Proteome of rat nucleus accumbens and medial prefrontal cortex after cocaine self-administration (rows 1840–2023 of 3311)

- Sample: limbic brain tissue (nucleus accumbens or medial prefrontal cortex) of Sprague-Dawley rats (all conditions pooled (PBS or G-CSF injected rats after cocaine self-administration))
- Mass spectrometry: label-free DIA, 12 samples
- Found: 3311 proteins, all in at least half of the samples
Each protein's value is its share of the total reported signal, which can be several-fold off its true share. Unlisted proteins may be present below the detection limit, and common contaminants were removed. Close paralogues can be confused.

| Gene name | Accession | Protein | Abundance (ppm) |
| --- | --- | --- | --- |
| Mtx1 | A0A0G2JU49 | Metaxin 1 | 31 |
| Tcp11l1 | A0A0G2K6F1 | Group of tr | 31 |
| Kif3b | D3ZI07 | Kinesin-like protein | 31 |
| Lhpp | Q5I0D5 | Phospholysine phosphohistidine inorganic pyrophosphate phosphatase | 31 |
| Sar1b | Q5HZY2 | Small COPII coat GTPase SAR1B | 31 |
| Hist2h3c2 | D3ZJ08 | Histone H3 | 31 |
| Bola2 | D4A9P7 | BolA family member 2 | 31 |
| Clptm1 | B2RYF6 | CLPTM1, transmembrane protein | 31 |
| Ndrg1 | Q6JE36 | Protein NDRG1 | 31 |
| Nenf | Q6IUR5 | Neudesin | 31 |
| Necab2 | F1LQY6 | N-terminal EF-hand calcium-binding protein 2 | 31 |
| Asap1 | Q1AAU6 | Arf-GAP with SH3 domain, ANK repeat and PH domain-containing protein 1 | 31 |
| Ptn | P63090 | Pleiotrophin | 31 |
| Tmem263 | B2RZ08 | RGD1563325 protein | 31 |
| Stx16 | A0A0G2K528 | Syntaxin 16 | 31 |
| Fhit | Q9JIX3 | Bis(5'-adenosyl)-triphosphatase | 30 |
| Brsk1 | B2DD29 | Serine/threonine-protein kinase BRSK1 | 30 |
| Snx27 | Q8K4V4 | Sorting nexin-27 | 30 |
| Btbd17 | D4A8L9 | BTB domain-containing 17 | 30 |
| Txndc17 | B0K010 | Thioredoxin domain-containing 17 | 30 |
| Crnkl1 | P63155 | Crooked neck-like protein 1 | 30 |
| Strn3 | P58405 | Striatin-3 | 30 |
| A0A0G2K5A4 | A0A0G2K5A4 | Group of tr | 30 |
| Eif3j | A0JPM9 | Eukaryotic translation initiation factor 3 subunit J | 30 |
| Nudt21 | Q4KM65 | Cleavage and polyadenylation specificity factor subunit 5 | 30 |
| Fsd1 | B1H2A2 | Fibronectin type III and SPRY domain-containing protein 1 | 30 |
| Lamc1 | F1MAA7 | Laminin subunit gamma 1 | 30 |
| Rdh14 | D3ZUY0 | Retinol dehydrogenase 14 | 30 |
| Rangap1 | F1MAA5 | RAN GTPase-activating protein 1 | 30 |
| Serpinb6a | Q6P9U0 | Serine (Or cysteine) peptidase inhibitor, clade B, member 6a | 30 |
| Atcay | Q1M168 | Caytaxin | 30 |
| Ncs1 | P62168 | Neuronal calcium sensor 1 | 30 |
| Padi2 | P20717 | Protein-arginine deiminase type-2 | 30 |
| LOC100911365 | D3ZVI9 | Parkinson disease 7 domain containing 1 (Predicted), isoform CRA_a | 30 |
| Osbp | D4A9D8 | Oxysterol-binding protein | 30 |
| Mtdh | Q9Z1W6 | Protein LYRIC | 30 |
| Mfn2 | Q8R500 | Mitofusin-2 | 30 |
| Q5U2Q3 | Q5U2Q3 | Ester hydrolase C11orf54 homolog | 30 |
| Cbx3 | Q5RJK5 | Chromobox 3 | 30 |
| Eif4g1 | D3ZU13 | Group of tr | 30 |
| Pnma8b | D3ZQN3 | PNMA family member 8B | 30 |
| Wdfy3 | A0A0G2K9M4 | WD repeat and FYVE domain-containing 3 | 30 |
| Kcna2 | P63142 | Potassium voltage-gated channel subfamily A member 2 | 29 |
| Dip2b | A0A0G2JY22 | Disco-interacting protein 2 homolog B | 29 |
| Sipa1l1 | A0A0G2KAW2 | Signal-induced proliferation-associated 1 like 1, isoform CRA_b | 29 |
| Apex1 | P43138 | DNA repair nuclease/redox regulator APEX1 | 29 |
| Stk24 | B0LT89 | Serine/threonine-protein kinase 24 | 29 |
| Cdk5rap3 | Q9JLH7 | CDK5 regulatory subunit-associated protein 3 | 29 |
| Cacng8 | Q8VHW5 | Voltage-dependent calcium channel gamma-8 subunit | 29 |
| Setd7 | D4ADE5 | Histone-lysine N-methyltransferase SETD7 | 29 |
| Rbmx | Q4V898 | RNA-binding motif protein, X chromosome | 29 |
| Anp32b | Q9EST6 | Acidic leucine-rich nuclear phosphoprotein 32 family member B | 29 |
| Nebl | A0A0G2JWS2 | Group of tr | 29 |
| Btbd8 | D4A0X3 | BTB/POZ domain-containing protein 8 | 29 |
| Gaa | Q6P7A9 | Lysosomal alpha-glucosidase | 29 |
| Eif2s3 | P81795 | Eukaryotic translation initiation factor 2 subunit 3, X-linked | 29 |
| Pacsin2 | Q9QY17 | Protein kinase C and casein kinase substrate in neurons 2 protein | 29 |
| Arfip2 | Q6AY65 | Arfaptin-2 | 29 |
| Hdac6 | A0A0G2QC41 | Group of tr | 29 |
| Dynlt3 | Q5XI90 | Dynein light chain Tctex-type 3 | 29 |
| Slc2a13 | Q921A2 | Proton myo-inositol cotransporter | 29 |
| Sgsm1 | D3ZAS2 | Small G protein-signaling modulator 1 | 29 |
| Cdc42ep4 | B1WC33 | CDC42 effector protein (Rho GTPase binding) 4 (Predicted), isoform CRA_a | 29 |
| LOC108351703 | D3ZI60 | 60S ribosomal protein L27a-like | 29 |
| Rasa3 | A0A0G2JW85 | Ras GTPase-activating protein 3 | 28 |
| Paip1 | A0A0G2JVP5 | Group of tr | 28 |
| Rhoc | B2RYP0 | Ras homolog family member C | 28 |
| Sf3b3 | E9PT66 | Splicing factor 3b, subunit 3 | 28 |
| Myo6 | D4A5I9 | Myosin VI | 28 |
| Cmpk2 | D3ZC63 | Cytidine/uridine monophosphate kinase 2 | 28 |
| Mecr | Q9Z311 | Enoyl-[acyl-carrier-protein] reductase, mitochondrial | 28 |
| Eif2s2 | Q6P685 | Eukaryotic translation initiation factor 2 subunit beta | 28 |
| Aip | Q5FWY5 | AH receptor-interacting protein | 28 |
| Hist3h2ba | D3ZNZ9 | Group of tr | 28 |
| Synj2bp | Q9WVJ4 | Synaptojanin-2-binding protein | 28 |
| Usp46 | F1M625 | Ubiquitin carboxyl-terminal hydrolase 46 | 28 |
| Ilf3 | Q9JIL3 | Interleukin enhancer-binding factor 3 | 28 |
| Gsdme | A0A0G2K6Y3 | Group of tr | 28 |
| Nae1 | F1M7W7 | NEDD8-activating enzyme E1 regulatory subunit | 28 |
| Elp3 | D4ACM1 | Elongator complex protein 3 | 28 |
| Ubxn6 | A0A0G2K012 | Group of tr | 28 |
| Nmral1 | P86172 | NmrA-like family domain-containing protein 1 | 28 |
| Mecp2 | Q00566 | Methyl-CpG-binding protein 2 | 28 |
| Prkar1b | P81377 | cAMP-dependent protein kinase type I-beta regulatory subunit | 27 |
| Gak | P97874 | Cyclin-G-associated kinase | 27 |
| Wdr44 | Q9R037 | WD repeat-containing protein 44 | 27 |
| Hsdl2 | Q4V8F9 | Hydroxysteroid dehydrogenase-like protein 2 | 27 |
| Dlgap3 | P97838 | Disks large-associated protein 3 | 27 |
| Aimp2 | Q32PX2 | Aminoacyl tRNA synthase complex-interacting multifunctional protein 2 | 27 |
| Psd | Q9ESQ7 | PH and SEC7 domain-containing protein 1 | 27 |
| Mblac2 | D4A249 | Metallo-beta-lactamase domain-containing 2 | 27 |
| Hsdl1 | Q4V8B7 | Inactive hydroxysteroid dehydrogenase-like protein 1 | 27 |
| Pex5l | Q925N3 | PEX5-related protein | 27 |
| Mpdu1 | D3Z865 | Mannose-P-dolichol utilization defect 1 | 27 |
| Ppp2cb | P62716 | Serine/threonine-protein phosphatase 2A catalytic subunit beta isoform | 27 |
| Ssr1 | Q7TPJ0 | Translocon-associated protein subunit alpha | 27 |
| Map2k2 | P36506 | Dual specificity mitogen-activated protein kinase kinase 2 | 27 |
| Kcna3 | P15384 | Potassium voltage-gated channel subfamily A member 3 | 27 |
| Gnl1 | Q6MG06 | Guanine nucleotide-binding protein-like 1 | 27 |
| Lrpap1 | Q99068 | Alpha-2-macroglobulin receptor-associated protein | 27 |
| Lmo7 | A0A0G2K8R3 | LIM domain 7 | 27 |
| Rhot2 | Q7TSA0 | Mitochondrial Rho GTPase 2 | 27 |
| Scfd1 | Q62991 | Sec1 family domain-containing protein 1 | 26 |
| Plgrkt | D4ACN8 | Plasminogen receptor (KT) | 26 |
| Armt1 | Q6AYT5 | Damage-control phosphatase ARMT1 | 26 |
| M0R5Y8 | M0R5Y8 | Uncharacterized protein | 26 |
| Eci2 | Q5XIC0 | Enoyl-CoA delta isomerase 2 | 26 |
| Numbl | A1L1I3 | Numb-like protein | 26 |
| Kcnma1 | Q62976 | Calcium-activated potassium channel subunit alpha-1 | 26 |
| Purg | D3ZYS1 | Purine-rich element-binding protein G | 26 |
| Lrba | A0A0G2JYI0 | Group of tr | 26 |
| Mettl7a | Q3KRE2 | Methyltransferase like 7A, isoform CRA_b | 26 |
| Fbxo7 | Q68FS3 | F-box only protein 7 | 26 |
| Agrn | P25304 | Agrin | 26 |
| Mrpl12 | D3ZXF9 | Mitochondrial ribosomal protein L12 | 26 |
| Acad8 | M0RDK9 | Acyl-CoA dehydrogenase family, member 8 | 26 |
| Chmp7 | D4A7H9 | CHMP family, member 7 (Predicted), isoform CRA_a | 26 |
| Mccc1 | Q5I0C3 | Methylcrotonoyl-CoA carboxylase subunit alpha, mitochondrial | 26 |
| Tnik | A0A0G2K490 | Group of tr | 26 |
| Ppfia2 | F1M8A4 | PTPRF-interacting protein alpha 2 | 26 |
| Gfm1 | Q07803 | Elongation factor G, mitochondrial | 26 |
| Tom1 | Q5XI21 | Target of myb1 homolog (Chicken) | 26 |
| Kcnab1 | P63144 | Voltage-gated potassium channel subunit beta-1 | 26 |
| Pcyox1l | B5DEI0 | Pcyox1l protein | 26 |
| Gpt | P25409 | Alanine aminotransferase 1 | 25 |
| Abcb1b | D4A0Y9 | ATP-binding cassette, subfamily B (MDR/TAP), member 1B | 25 |
| Anxa2 | Q07936 | Annexin A2 | 25 |
| Dagla | Q5YLM1 | Diacylglycerol lipase-alpha | 25 |
| Sarnp | Q498U4 | SAP domain-containing ribonucleoprotein | 25 |
| Mapk8ip3 | E9PSK7 | C-Jun-amino-terminal kinase-interacting protein 3 | 25 |
| Lpgat1 | F1LTX8 | Lysophosphatidylglycerol acyltransferase 1 | 25 |
| Rab8b | P70550 | Ras-related protein Rab-8B | 25 |
| Osbpl8 | A0A0G2JXN8 | Oxysterol-binding protein | 25 |
| Cacna1b | Q02294 | Voltage-dependent N-type calcium channel subunit alpha-1B | 25 |
| Rmc1 | Q5PPI8 | WD repeat domain 98 | 25 |
| Acbd6 | Q5RJK8 | Acyl-CoA-binding domain-containing protein 6 | 25 |
| Acss1 | D3ZZN3 | Acetyl-coenzyme A synthetase | 25 |
| Cryl1 | Q811X6 | Lambda-crystallin homolog | 25 |
| Oxsm | G3V6R7 | 3-oxoacyl-[acyl-carrier-protein] synthase, mitochondrial | 25 |
| Ruvbl2 | G3V8T5 | RuvB-like helicase | 25 |
| Larp1 | F1M062 | La ribonucleoprotein domain family, member 1 | 25 |
| Kif1c | O35787 | Kinesin-like protein KIF1C | 25 |
| Pde4d | P14270 | 3',5'-cyclic-AMP phosphodiesterase 4D | 25 |
| Cc2d1a | Q66HA5 | Coiled-coil and C2 domain-containing protein 1A | 25 |
| Aldh3a2 | P30839 | Aldehyde dehydrogenase family 3 member A2 | 25 |
| Gstt2 | P30713 | Glutathione S-transferase theta-2 | 25 |
| Slc25a10 | O89035 | Mitochondrial dicarboxylate carrier | 25 |
| Eipr1 | Q5PPK9 | EARP and GARP complex-interacting protein 1 | 25 |
| Fam162a | Q4QQV3 | Protein FAM162A | 25 |
| Itm2c | Q5PQL7 | Integral membrane protein 2C | 25 |
| Hint3 | Q8K3P7 | Adenosine 5'-monophosphoramidase HINT3 | 24 |
| Cd34 | B1PLB1 | CD34 antigen (Predicted) | 24 |
| Ap3s2 | A0A0G2K302 | Group of tr | 24 |
| Gmppb | D4A746 | GDP-mannose pyrophosphorylase B | 24 |
| Eif3c | B5DFC8 | Eukaryotic translation initiation factor 3 subunit C | 24 |
| Fam126b | Q4V7D4 | Family with sequence similarity 126, member B | 24 |
| Bag5 | Q5QJC9 | BAG family molecular chaperone regulator 5 | 24 |
| Osbpl2 | Q5BK47 | Oxysterol-binding protein | 24 |
| Strip1 | G3V8E2 | Striatin-interacting protein 1 | 24 |
| Dnajb2 | B2RYA8 | DnaJ heat shock protein family (Hsp40) member B2 | 24 |
| Efr3b | F1LTW9 | EFR3 homolog B | 24 |
| Dnaja3 | A0A0G2K5E4 | Group of tr | 24 |
| Timm10 | P62074 | Mitochondrial import inner membrane translocase subunit Tim10 | 24 |
| Rabgap1 | D3ZX42 | G protein-coupled receptor 21 (Predicted), isoform CRA_a | 24 |
| Srp68 | B2RYI2 | Signal recognition particle subunit SRP68 | 24 |
| Aplp1 | F1LRS5 | Amyloid beta precursor-like protein 1 | 24 |
| Sorbs1 | F1M820 | Sorbin and SH3 domain-containing protein 1 | 24 |
| Rab2b | Q3B7V5 | RAB2B, member RAS oncogene family | 24 |
| Ppp1r21 | F1LYZ8 | Protein phosphatase 1, regulatory subunit 21 | 24 |
| Pbdc1 | G3V6C3 | Polysaccharide biosynthesis domain-containing 1 | 24 |
| Rasa1 | P50904 | Ras GTPase-activating protein 1 | 24 |
| Srsf10 | Q4KM38 | FUS interacting protein (Serine-arginine rich) 1 | 24 |
| Cpne1 | D4A1R8 | Copine-1 | 24 |
| Zwint | Q8VIL3 | Outer kinetochore KNL1 complex subunit ZWINT | 24 |
| Chmp4b | M0RCH6 | Charged multivesicular body protein 4B | 24 |
| Trappc10 | F1MAQ4 | Trafficking protein particle complex 10 | 24 |
| Rbfox1 | D3ZSL1 | RNA binding protein fox-1 homolog | 23 |
| Psmd5 | G3V8G2 | Proteasome (Prosome, macropain) 26S subunit, non-ATPase, 5 (Predicted), isoform CRA_a | 23 |
| Bcs1l | Q5XIM0 | BCS1 homolog, ubiquinol-cytochrome c reductase complex chaperone | 23 |
| Hnrnpf | Q794E4 | Heterogeneous nuclear ribonucleoprotein F | 23 |
| Dmxl1 | D4AA13 | Dmx-like 1 | 23 |
| Chl1 | M0RC17 | Uncharacterized protein | 23 |
| Copg2 | D4ABY2 | Coatomer subunit gamma-2 | 23 |
| Jam3 | Q68FQ2 | Junctional adhesion molecule C | 23 |